Title: Cochlin (coch) in Danio rerio [B3DFV8]

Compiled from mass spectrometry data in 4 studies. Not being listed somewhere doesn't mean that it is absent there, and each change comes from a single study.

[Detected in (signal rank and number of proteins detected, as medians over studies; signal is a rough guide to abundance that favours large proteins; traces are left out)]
• testis; #52 of 1100 (1 study)
• eye; #180 of 1700 (2 studies, 86 to 280)
• larva; #2300 of 6000 (1 study)